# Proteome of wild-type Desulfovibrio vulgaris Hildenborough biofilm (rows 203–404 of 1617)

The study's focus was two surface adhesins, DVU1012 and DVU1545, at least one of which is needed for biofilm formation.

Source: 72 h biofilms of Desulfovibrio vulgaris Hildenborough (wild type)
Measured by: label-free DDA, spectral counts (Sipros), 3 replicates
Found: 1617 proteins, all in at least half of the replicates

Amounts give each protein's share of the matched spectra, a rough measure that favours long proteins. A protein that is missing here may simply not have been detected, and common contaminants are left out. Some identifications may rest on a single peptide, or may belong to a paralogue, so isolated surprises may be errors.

VIMSS207253 rpoD RNA polymerase sigma-70 factor (TIGR); 1100 ppm
VIMSS206687 argS arginyl-tRNA synthetase (TIGR); 1100 ppm
VIMSS206630 lon ATP-dependent protease La, putative (TIGR); 1100 ppm
VIMSS208928 DVU0002 dnaN DNA polymerase III, beta subunit (TIGR); 1100 ppm
VIMSS206107 DVU0683 hflC protein, putative (TIGR); 1100 ppm
VIMSS207976 fdoH formate dehydrogenase, beta subunit, putative (TIGR); 1100 ppm
VIMSS206398 DVU0966 amino acid ABC transporter, periplasmic amino acid-binding protein (TIGR); 1100 ppm
VIMSS208503 moeA molybdopterin biosynthesis MoeA protein (TIGR); 1100 ppm
VIMSS206887 flgE flagellar hook protein FlgE (TIGR); 1100 ppm
VIMSS206978 DVU1530 metallo-beta-lactamase family protein (TIGR); 1100 ppm
VIMSS209170 serS seryl-tRNA synthetase (TIGR); 1100 ppm
VIMSS207053 clpA ATP-dependent Clp protease, ATP-binding subunit ClpA (TIGR); 1100 ppm
VIMSS208026 pgk phosphoglycerate kinase (TIGR); 1100 ppm
VIMSS208611 rbr rubrerythrin (TIGR); 1100 ppm
VIMSS206993 DVU1545 hemolysin-type calcium-binding repeat/calx-beta domain protein (TIGR); 1100 ppm
VIMSS208921 glnA glutamine synthetase, type I (TIGR); 1100 ppm
VIMSS209119 DVU0186 conserved hypothetical protein (TIGR); 1100 ppm
VIMSS209198 tmcB Transmembrane complex, ferredoxin, 2 [4Fe-4S] (Shelley Haveman); 1100 ppm
VIMSS206236 DVU0810 hypothetical protein (TIGR); 1100 ppm
VIMSS207796 DVU2309 methyl-accepting chemotaxis protein, putative (TIGR); 1100 ppm
VIMSS207579 DVU2103 iron-sulfur cluster-binding/ATPase domain protein (TIGR); 1100 ppm
VIMSS206206 atpF2 ATP synthase F0, B subunit, putative (TIGR); 1100 ppm
VIMSS208083 DVU2585 methyl-accepting chemotaxis protein (TIGR); 1100 ppm
VIMSS206513 DVU1078 R3H domain protein (TIGR); 1100 ppm
VIMSS208462 glnS glutaminyl-tRNA synthetase (TIGR); 1100 ppm
VIMSS207067 paaK-2 phenylacetate-coenzyme A ligase (TIGR); 1100 ppm
VIMSS209108 DVU0175 tungsten formylmethanofuran dehydrogenase family protein/molybdopterin binding protein (TIGR); 1100 ppm
VIMSS206778 clpX ATP-dependent Clp protease, ATP-binding subunit ClpX (TIGR); 1100 ppm
VIMSS206728 DsrO Periplasmic (Tat), binds 2[4Fe-4S] (Shelley Haveman); 1100 ppm
VIMSS207448 groES chaperonin, 10 kDa (TIGR); 1100 ppm
VIMSS209377 ade adenine deaminase (TIGR); 1100 ppm
VIMSS206915 ppiC peptidyl-prolyl cis-trans isomerase C (TIGR); 1100 ppm
VIMSS209644 DVUA0075 radical SAM domain protein (TIGR); 1100 ppm
VIMSS208653 glpK glycerol kinase (TIGR); 1100 ppm
VIMSS208333 DVU2824 formate acetyltransferase (TIGR); 1100 ppm
VIMSS206529 argH argininosuccinate lyase (TIGR); 1000 ppm
VIMSS207456 DVU1985 conserved domain protein (TIGR); 1000 ppm
VIMSS207432 DVU1962 methyl-accepting chemotaxis protein (TIGR); 1000 ppm
VIMSS207018 ftn ferritin (TIGR); 1000 ppm
VIMSS208674 dcrH methyl-accepting chemotaxis protein DcrH (TIGR); 1000 ppm
VIMSS208934 DVU0007 asnS asparaginyl-tRNA synthetase (TIGR); 1000 ppm
VIMSS208580 DVU3065 AMP-binding enzyme family protein (TIGR); 1000 ppm
VIMSS207360 DVU1893 ATP-dependent protease, putative (TIGR); 1000 ppm
VIMSS207030 cysS cysteinyl-tRNA synthetase (TIGR); 1000 ppm
VIMSS206764 rplO ribosomal protein L15 (TIGR); 1000 ppm
VIMSS208988 acrA efflux transporter, RND family, MFP subunit (TIGR); 1000 ppm
VIMSS207025 prsA ribose-phosphate pyrophosphokinase (TIGR); 1000 ppm
VIMSS207980 DVU2483 cytochrome c family protein (TIGR); 1000 ppm
VIMSS207532 DVU2059 glycosyl transferase, group 2 family protein (TIGR); 1000 ppm
VIMSS208917 topA DNA topoisomerase I (TIGR); 1000 ppm
VIMSS206643 fabF 3-oxoacyl-(acyl-carrier-protein) synthase II (TIGR); 1000 ppm
VIMSS207043 DVU1592 arginine N-succinyltransferase, beta subunit, putative (TIGR); 1000 ppm
VIMSS206385 tyrS tyrosyl-tRNA synthetase (TIGR); 1000 ppm
VIMSS208910 zraS sensor protein ZraS (TIGR); 1000 ppm
VIMSS206754 rpsQ ribosomal protein S17 (TIGR); 1000 ppm
VIMSS207805 rbr2 rubrerythrin, putative (TIGR); 990 ppm
VIMSS208840 DVU3314 peptidase, U32 family (TIGR); 990 ppm
VIMSS208241 paaK-3 phenylacetate-coenzyme A ligase (TIGR); 990 ppm
VIMSS208498 leuB 3-isopropylmalate dehydrogenase (TIGR); 980 ppm
VIMSS209283 DVU0349 NeuB family protein (TIGR); 980 ppm
VIMSS207048 sir sulfite reductase, assimilatory-type (TIGR); 980 ppm
VIMSS207811 DVU2324 copper-translocating P-type ATPase (TIGR); 970 ppm
VIMSS206818 ilvB-2 acetolactate synthase, large subunit, biosynthetic type (TIGR); 970 ppm
VIMSS206759 rpsH ribosomal protein S8 (TIGR); 970 ppm
VIMSS206525 recA recA protein (TIGR); 960 ppm
VIMSS206187 DVU0761 lipoprotein, putative (TIGR); 960 ppm
VIMSS206769 rpsK ribosomal protein S11 (TIGR); 960 ppm
VIMSS209507 DVU0566 GAF domain protein (TIGR); 960 ppm
VIMSS408294 DVU0483 DNA mismatch repair protein MutL, putative (TIGR); 950 ppm
VIMSS206091 DVU0668 methyl-accepting chemotaxis protein (TIGR); 950 ppm
VIMSS206637 ribH riboflavin synthase, beta subunit (TIGR); 950 ppm
VIMSS209350 tme NADP-dependent malic enzyme-related protein (TIGR); 950 ppm
VIMSS207351 gatB glutamyl-tRNA(Gln) amidotransferase, B subunit (TIGR); 940 ppm
VIMSS209532 hybA formate dehydrogenase, beta subunit, putative (TIGR); 940 ppm
VIMSS206390 rplI ribosomal protein L9 (TIGR); 940 ppm
VIMSS207284 secD protein-export membrane protein SecD (TIGR); 940 ppm
VIMSS207419 nifA-1 nif-specific regulatory protein (TIGR); 940 ppm
VIMSS208452 purB adenylosuccinate lyase (TIGR); 940 ppm
VIMSS207534 pfkA 6-phosphofructokinase (TIGR); 940 ppm
VIMSS208448 DVU2938 conserved hypothetical protein (TIGR); 930 ppm
VIMSS209098 oppF oligopeptide/dipeptide ABC transporter, ATP-binding protein (TIGR); 930 ppm
VIMSS206762 rpsE ribosomal protein S5 (TIGR); 930 ppm
VIMSS209174 DVU0241 MTH1175-like domain family protein (TIGR); 930 ppm
VIMSS208545 DVU3031 conserved hypothetical protein (TIGR); 930 ppm
VIMSS206267 ffh signal recognition particle protein (TIGR); 930 ppm
VIMSS209470 hmcF HmcF, 52.7 kd protein in hmc operon (voordouw); 930 ppm
VIMSS207114 aspC4 aminotransferase, classes I and II (TIGR); 930 ppm
VIMSS208708 hup-4 DNA-binding protein HU (TIGR); 930 ppm
VIMSS206268 DVU0841 aspartate aminotransferase, putative (TIGR); 920 ppm
VIMSS208604 deaD ATP-dependent RNA helicase, DEAD/DEAH box family (TIGR); 920 ppm
VIMSS408368 DVUA0005 universal stress protein family (TIGR); 920 ppm
VIMSS207852 DVU2364 aminotransferase, classes I and II (TIGR); 920 ppm
VIMSS11399267 Protein-coding gene; 910 ppm
VIMSS209354 lys1 saccharopine dehydrogenase (TIGR); 910 ppm
VIMSS209384 gmd GDP-mannose 4,6-dehydratase (TIGR); 910 ppm
VIMSS206465 DVU1030 universal stress protein family (TIGR); 910 ppm
VIMSS209253 DVU0319 NAD-dependent epimerase/dehydratase family protein (TIGR); 910 ppm
VIMSS206277 QmoC Quinone-interacting membrane-bound oxidoreductase (Shelley Haveman); 900 ppm
VIMSS207621 gap-2 glyceraldehyde 3-phosphate dehydrogenase (TIGR); 900 ppm
VIMSS207247 DVU1782 iron-sulfur cluster-binding protein (TIGR); 900 ppm
VIMSS206635 leuS leucyl-tRNA synthetase (TIGR); 900 ppm
VIMSS208270 Protein-coding gene TPR/GGDEF domain protein (TIGR); 890 ppm
VIMSS207335 DVU1869 methyl-accepting chemotaxis protein (TIGR); 890 ppm
VIMSS206203 atpG ATP synthase, F1 gamma subunit (TIGR); 890 ppm
VIMSS209437 selB selenocysteine-specific translation elongation factor (TIGR); 890 ppm
VIMSS208034 infC translation initiation factor IF-3 (TIGR); 890 ppm
VIMSS207036 DVU1585 vitamin B12-dependent methionine synthase family protein (TIGR); 890 ppm
VIMSS207537 fabK oxidoreductase, 2-nitropropane dioxygenase family (TIGR); 880 ppm
VIMSS209577 DVU0631 conserved hypothetical protein (TIGR); 880 ppm
VIMSS206298 frr ribosome recycling factor (TIGR); 880 ppm
VIMSS208715 engA GTP-binding protein EngA (TIGR); 880 ppm
VIMSS207409 DVU1939 anaerobic glycerol-3-phosphate dehydrogenase, B subunit, putative (TIGR); 880 ppm
VIMSS206531 argF ornithine carbamoyltransferase (TIGR); 880 ppm
VIMSS207559 DVU2085 Snf2 family protein (TIGR); 880 ppm
VIMSS207209 DVU1747 ATPase, histidine kinase-, DNA gyrase B-, and HSP90-like domain protein (TIGR); 880 ppm
VIMSS208560 fexB sensory box histidine kinase/response regulator (TIGR); 880 ppm
VIMSS206439 DVU1005 hypothetical protein (TIGR); 880 ppm
VIMSS207859 amiA N-acetylmuramoyl-L-alanine amidase, putative (TIGR); 880 ppm
VIMSS207552 cheB-2 protein-glutamate methylesterase CheB (TIGR); 870 ppm
VIMSS206761 rplR ribosomal protein L18 (TIGR); 870 ppm
VIMSS206178 DVU0752 amino acid ABC transporter, amino acid-binding protein (TIGR); 870 ppm
VIMSS207019 porA pyruvate ferredoxin oxidoreductase, alpha subunit (TIGR); 870 ppm
VIMSS208290 lldD dehydrogenase, FMN-dependent family (TIGR); 860 ppm
VIMSS207371 mfd transcription-repair coupling factor (TIGR); 860 ppm
VIMSS208280 DVU2774 CBS domain protein/ACT domain protein (TIGR); 860 ppm
VIMSS206234 gatA glutamyl-tRNA(Gln) amidotransferase, A subunit (TIGR); 860 ppm
VIMSS206868 gcvPB glycine cleavage system P protein, subunit 2 (TIGR); 860 ppm
VIMSS209037 glnH glutamine ABC transporter, periplasmic glutamine-binding protein (TIGR); 860 ppm
VIMSS206335 DVU0907 conserved domain protein (TIGR); 860 ppm
VIMSS208876 DVU3349 pyruvate flavodoxin/ferredoxin oxidoreductase, thiamine diP-binding domain protein (TIGR); 860 ppm
VIMSS208501 pspA phage shock protein A (TIGR); 850 ppm
VIMSS207285 yajC preprotein translocase, YajC subunit (TIGR); 850 ppm
VIMSS206768 rpsM ribosomal protein S13 (TIGR); 850 ppm
VIMSS207890 DVU2399 hydrogenase, putative (TIGR); 850 ppm
VIMSS207920 DVU2428 lipoprotein, putative (TIGR); 850 ppm
VIMSS206787 proS prolyl-tRNA synthetase (TIGR); 850 ppm
VIMSS206319 DVU0891 aminotransferase, classes I and II (TIGR); 850 ppm
VIMSS206876 DVU1432 radical SAM domain protein (TIGR); 850 ppm
VIMSS209389 DVU0453 ATP-dependent DNA helicase, UvrD/REP family (TIGR); 840 ppm
VIMSS207021 rho transcription termination factor Rho (TIGR); 840 ppm
VIMSS208570 rne ribonuclease, Rne/Rng family (TIGR); 840 ppm
VIMSS207353 DVU1887 hypothetical protein (TIGR); 840 ppm
VIMSS206512 yidC inner membrane protein, 60 kDa (TIGR); 840 ppm
VIMSS208598 DVU3082 methyl-accepting chemotaxis protein (TIGR); 830 ppm
VIMSS206283 hemB porphobilinogen synthase (TIGR); 830 ppm
VIMSS208786 fdrA fumarate reductase, flavoprotein subunit (TIGR); 830 ppm
VIMSS209413 icd isocitrate dehydrogenase, NADP-dependent (TIGR); 830 ppm
VIMSS209074 trpS tryptophanyl-tRNA synthetase (TIGR); 830 ppm
VIMSS208405 DVU2896 TPR domain protein (TIGR); 820 ppm
VIMSS208620 DVU3103 tolB protein, putative (TIGR); 820 ppm
VIMSS206413 ptsI multiphosphoryl transfer protein, putative (TIGR); 820 ppm
VIMSS206739 rpsL ribosomal protein S12 (TIGR); 820 ppm
VIMSS206087 DVU0664 cysteine desulfurase (TIGR); 820 ppm
VIMSS207255 DVU1790 MutS2 family protein (TIGR); 820 ppm
VIMSS208820 DVU3293 thiamine pyrophosphate-requiring enzyme (TIGR); 820 ppm
VIMSS208821 areC aldehyde dehydrogenase (NADP) family protein (TIGR); 810 ppm
VIMSS408376 DVUA0071 glycosyl transferase, group 1/2 family protein (TIGR); 810 ppm
VIMSS208989 DVU0061 multidrug resistance protein, putative (TIGR); 810 ppm
VIMSS208796 DVU3272 TPR domain protein (TIGR); 810 ppm
VIMSS206427 DVU0995 ThiJ/PfpI family protein (TIGR); 810 ppm
VIMSS209247 fliF flagellar M-ring protein FliF (TIGR); 810 ppm
VIMSS209093 purF amidophosphoribosyltransferase (TIGR); 810 ppm
VIMSS208031 pheS phenylalanyl-tRNA synthetase, alpha subunit (TIGR); 800 ppm
VIMSS208697 DVU3176 UDP-glucose/GDP-mannose dehydrogenase family protein (TIGR); 800 ppm
VIMSS209200 DVU0266 hypothetical protein (TIGR); 800 ppm
VIMSS208393 DVU2884 peptidase, M18 family (TIGR); 800 ppm
VIMSS207731 DVU2246 S1 RNA binding domain protein (TIGR); 790 ppm
VIMSS207423 proA gamma-glutamyl phosphate reductase (TIGR); 790 ppm
VIMSS207706 ssb single-strand binding protein (TIGR); 790 ppm
VIMSS207584 DVU2108 MTH1175-like domain family protein (TIGR); 790 ppm
VIMSS208798 DVU3274 hypothetical protein (TIGR); 790 ppm
VIMSS206088 DVU0665 nitrogen fixation protein nifU (TIGR); 780 ppm
VIMSS207858 DVU2370 outer membrane protein OmpH, putative (TIGR); 780 ppm
VIMSS207580 DVU2104 iron-sulfur cluster-binding/ATPase domain protein (TIGR); 780 ppm
VIMSS208807 DVU3282 ADP-ribosylglycohydrolase family protein (TIGR); 770 ppm
VIMSS206749 rpsS ribosomal protein S19 (TIGR); 770 ppm
VIMSS208836 deaD ATP-dependent RNA helicase, DEAD/DEAH family (TIGR); 770 ppm
VIMSS209438 DVU0501 conserved hypothetical protein (TIGR); 770 ppm
VIMSS209278 Protein-coding gene methyl-accepting chemotaxis protein (TIGR); 770 ppm
VIMSS209265 DVU0331 sensory box histidine kinase, putative (TIGR); 770 ppm
VIMSS208433 nusG transcription antitermination protein NusG (TIGR); 760 ppm
VIMSS206205 atpH ATP synthase, F1 delta subunit (TIGR); 760 ppm
VIMSS209424 purD phosphoribosylamine--glycine ligase (TIGR); 760 ppm
VIMSS207060 dapB dihydrodipicolinate reductase (TIGR); 760 ppm
VIMSS206755 rplN ribosomal protein L14 (TIGR); 760 ppm
VIMSS209252 DVU0318 TPR domain protein (TIGR); 760 ppm
VIMSS209594 DVUA0131 CRISPR-associated protein, CT1133 family (TIGR); 760 ppm
VIMSS207358 DVU1891 conserved hypothetical protein (TIGR); 750 ppm
VIMSS207807 DVU2320 3-octaprenyl-4-hydroxybenzoate carboxy-lyase family protein (TIGR); 750 ppm
VIMSS207305 trx thioredoxin (TIGR); 750 ppm
VIMSS208049 gltX-2 glutamyl-tRNA synthetase (TIGR); 750 ppm
VIMSS208990 DVU0062 RND efflux system, outer membrane protein, NodT family (TIGR); 750 ppm
VIMSS208496 leuD 3-isopropylmalate dehydratase, small subunit (TIGR); 750 ppm
VIMSS207334 dapA dihydrodipicolinate synthase (TIGR); 750 ppm
VIMSS209719 DVUA0003 hypothetical protein (TIGR); 750 ppm
VIMSS209160 DVU0227 conserved hypothetical protein (TIGR); 740 ppm
VIMSS207369 Protein-coding gene peptidyl-prolyl cis-trans isomerase domain protein (TIGR); 740 ppm
VIMSS207620 fba fructose-1,6-bisphosphate aldolase, class II (TIGR); 740 ppm
VIMSS208135 DVU2636 hypothetical protein (TIGR); 730 ppm
VIMSS208631 carA carbamoyl-phosphate synthase, small subunit (TIGR); 730 ppm
VIMSS206992 Protein-coding gene mechanosensitive ion channel family protein (TIGR); 730 ppm
VIMSS206724 galU UTP-glucose-1-phosphate uridylyltransferase (TIGR); 730 ppm